Arabidopsis thaliana RPL7B (Large ribosomal subunit protein uL30y)

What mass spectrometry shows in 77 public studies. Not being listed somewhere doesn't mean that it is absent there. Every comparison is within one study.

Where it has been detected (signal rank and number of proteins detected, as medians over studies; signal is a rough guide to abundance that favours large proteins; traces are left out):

  embryo | no. 27 of 1900 (1 study)
  mature pollen | no. 57 of 3700 (1 study)
  cultured cells | no. 86 of 3500 (3 studies, 36 to 140)
  root | no. 110 of 5700 (6 studies, 82 to 500)
  cell suspension culture | no. 100 of 4800 (1 study)
  whole plant | no. 110 of 4600 (5 studies, 43 to 360)
  shoot | no. 160 of 4400 (5 studies, 130 to 1100)
  rosette | no. 140 of 2500 (5 studies, 82 to 340)
  seed | no. 220 of 4600 (2 studies, 84 to 350)
  seedling | no. 270 of 3800 (19 studies, middle half 170 to 390)
  leaf | no. 300 of 2300 (16 studies, middle half 240 to 500)
  seedling (Arabidopsis thaliana with Actinacidiphila bryophytorum) | no. 330 of 2400 (1 study)
  seedling (Arabidopsis thaliana with Actinacidiphila cocklensis) | no. 330 of 2400 (1 study)
  leaf epidermis (Arabidopsis thaliana with Fusarium graminearum) | no. 450 of 3600 (1 study)
  leaf trichomes | no. 260 of 940 (1 study)
  leaf epidermis | no. 810 of 3700 (1 study)
  dry seed | no. 1100 of 2800 (1 study)

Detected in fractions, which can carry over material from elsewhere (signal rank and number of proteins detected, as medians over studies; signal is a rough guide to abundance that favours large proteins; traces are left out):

  seed, monosomes | no. 31 of 6300 (1 study)
  inflorescence, nuclei-enriched extract | no. 48 of 3200 (1 study)
  seed, polysomes | no. 110 of 5300 (1 study)
  cultured cells, clathrin-coated vesicles | no. 96 of 3400 (1 study)
  leaf, membranes | no. 95 of 2600 (1 study)
  cell suspension culture, soluble fraction | no. 160 of 6000 (1 study)
  leaf, cell wall | no. 130 of 2300 (1 study)
  leaf, Golgi apparatus | no. 89 of 730 (1 study)
  root, plasma membrane | no. 310 of 4800 (1 study)
  leaf, ammonium sulfate fraction | no. 170 of 1300 (1 study)
  leaf nuclei, nuclear extract | no. 220 of 1600 (1 study)
  leaf, thylakoid membranes | no. 420 of 2000 (1 study)
  shoot, thylakoids | no. 500 of 2600 (1 study)

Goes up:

  leaves of 5-week-old Arabidopsis thaliana Col-0 plants | 8 h high light vs normal light | 1.7-fold (n=4)
  seeds of Arabidopsis thaliana Col-0 | 26 h vs 6 h after imbibition | 1.5-fold (n=3)
  shoots of Arabidopsis thaliana seedlings | 48 h phosphate resupply vs continued phosphate starvation | 1.7-fold (n=4)

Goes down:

  seeds of Arabidopsis thaliana Col-0 | 72 h vs 48 h after imbibition | 1.8-fold (n=3)
  seedlings of Arabidopsis thaliana Col-0 | 150 mM NaCl for 2 days vs untreated, in Col-0 | 3-fold (n=3)
  Arabidopsis thaliana plants | nitrogen starvation vs control with nitrogen, in atg7 knockout | 1.9-fold (n=4)

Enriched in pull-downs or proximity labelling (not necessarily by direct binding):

  anti-GFP immunoprecipitates from nuclei of inflorescence meristems of Arabidopsis thaliana 35S:AP1-GR ap1 cal plants | FUL-GFP pull-down vs control anti-GFP IP without FUL-GFP | quantified only in IM FUL-GFP IP (n=2)
  oligo(dT) RNA interactome capture pull-downs from leaves of mature Arabidopsis thaliana Col-0 plants | UV crosslinked vs non-crosslinked oligo(dT) capture | 35-fold (n=4)
  anti-GFP immunoprecipitates from nuclei of stage 12-16 pistils of Arabidopsis thaliana | FUL-GFP pull-down vs control anti-GFP IP without FUL-GFP | quantified only in Pistil FUL-GFP IP (n=3)
  anti-GFP pull-downs from 4-day-old Arabidopsis thaliana seedlings | TPLATE-GFP pull-down vs Col-0 control | 3.4-fold (n=3)
  immunoprecipitates from mitochondria-enriched fractions of Arabidopsis thaliana seedlings | RPL18 pull-down vs Col-0 control | 12-fold (n=2)
  anti-GFP pull-downs from 7-day-old Arabidopsis thaliana seedlings expressing AP-3β-GFP vs anti-GFP pull-downs from 7-day-old Arabidopsis thaliana seedlings expressing GFP | AP-3β-GFP pull-down vs GFP alone | quantified only in AP-3β-GFP (n=2)
  anti-GFP pull-downs from 5-day-old Arabidopsis thaliana seedlings | TML-GFP pull-down vs Col-0 control pull-down | 4.9-fold (n=3)